Rap1 GTPase-GDP dissociation stimulator 1 (Rap1gds1), Rattus norvegicus

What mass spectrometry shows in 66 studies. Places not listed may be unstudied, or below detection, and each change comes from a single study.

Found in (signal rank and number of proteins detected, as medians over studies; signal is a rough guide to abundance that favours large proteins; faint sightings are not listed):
  trigeminal ganglion	#210 of 4800 (1 study)
  medial prefrontal cortex	#280 of 4500 (1 study)
  hippocampus	#330 of 4200 (10 studies, middle half 290 to 470)
  INS-1E cells	#530 of 10000 (1 study)
  neocortex	#300 of 3300 (1 study)
  cerebellar white matter	#450 of 4900 (1 study)
  frontal cortex	#540 of 5800 (2 studies, 340 to 740)
  brain	#430 of 3300 (5 studies, 200 to 1700)
  neurointermediate lobe of pituitary	#660 of 7400 (2 studies, 650 to 670)
  medial amygdala	#520 of 4500 (1 study)
  spinal cord	#640 of 6700 (2 studies, 530 to 750)
  cerebellum molecular layer	#570 of 5100 (1 study)
  cortical neurons	#490 of 3300 (2 studies, 440 to 540)
  nucleus accumbens	#700 of 5900 (2 studies, 500 to 890)
  oligodendrocyte precursor cells	#560 of 3400 (1 study)
  cerebral cortex	#620 of 3900 (1 study)
  visual cortex	#570 of 1900 (1 study)
  cochlea	#610 of 2000 (1 study)
  spinal dorsal horn	#660 of 1700 (1 study)
  cultured neuronal cells	#1600 of 6300 (1 study)
  NR8383 cells	#1800 of 6000 (1 study)
  PC12 cells	#1500 of 3900 (1 study)
  cardiac fibroblasts	#1300 of 2800 (1 study)
  cardiomyocytes	#1600 of 4000 (3 studies, 1600 to 1700)
  astrocytes	#1600 of 3700 (1 study)
  RCS cells	#1600 of 3400 (1 study)
  primitive heart tube	#2300 of 7100 (1 study)
  bone marrow mesenchymal stromal cells	#2300 of 7300 (1 study)
  prostate	#1700 of 3900 (1 study)
  right ventricle	#2000 of 5300 (1 study)
  left atrium	#2100 of 5600 (1 study)
  lung	#2500 of 7600 (2 studies, 2100 to 2900)
  heart primordium	#2500 of 7200 (1 study)
  INS-1 cells	#2100 of 5000 (1 study)
  right atrium	#2300 of 5700 (1 study)
  left ventricle	#2300 of 5400 (1 study)
  Sertoli cells	#2100 of 4400 (1 study)
  kidney	#2700 of 7300 (3 studies, 1900 to 3100)
  thymus	#2000 of 3800 (1 study)
  heart	#2600 of 5500 (4 studies, 2200 to 3000)
  heart left ventricle	#2200 of 3400 (3 studies, 1700 to 2500)
  spermatids	#2500 of 4200 (1 study)
  R28 cells	#2700 of 4200 (1 study)
  kidney tubules	#3300 of 5900 (1 study)
  liver	#2900 of 4300 (4 studies, 2000 to 3100)
  glomerulus	#4000 of 6200 (1 study)

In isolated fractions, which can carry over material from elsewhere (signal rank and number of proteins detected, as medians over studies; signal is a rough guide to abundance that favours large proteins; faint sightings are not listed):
  INS-1E cells, cytoplasm	#230 of 6800 (1 study)
  hippocampus, synaptosomes	#280 of 2100 (1 study)
  frontal cortex, synaptosomes	#550 of 6700 (1 study)
  hippocampus, synaptoneurosomes	#420 of 3800 (1 study)
  striatum, membranes	#450 of 2400 (1 study)
  cultured neuronal cells, culture medium	#790 of 2900 (1 study)

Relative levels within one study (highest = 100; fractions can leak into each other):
  tumor cell spheroids 100, angiotumoroids 30, microvascular fragment spheroids 15
  fractions of INS-1E cells: cytoplasm 100, whole 32, nucleus 3, membranes 2

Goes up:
  angiotumoroids of primary rat breast tumor cells co-cultured with adipose-derived microvascular fragments in low-attachment culture vs spheroids of rat adipose-derived microvascular fragments grown in low-attachment culture | angiotumoroid (tumor cells plus microvascular fragments) vs microvascular fragment spheroid | 2-fold (n=4)
  primary oligodendrocyte precursor cells from neonatal rat cortex, differentiated in culture | 6 days of differentiation vs undifferentiated | 1.8-fold (n=2)

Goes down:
  angiotumoroids of primary rat breast tumor cells co-cultured with adipose-derived microvascular fragments in low-attachment culture vs spheroids of primary rat breast tumor cells grown in low-attachment culture | angiotumoroid (tumor cells plus microvascular fragments) vs tumor cell spheroid | 3-fold (n=4)

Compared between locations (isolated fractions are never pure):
  Rattus norvegicus INS-1E cells | cytoplasm vs total lysate | 2.3-fold higher (n=3)
  Rattus norvegicus INS-1E cells | membrane fraction vs total lysate | 20-fold lower (n=3)
  Rattus norvegicus INS-1E cells | nucleus vs total lysate | 10-fold lower (n=3)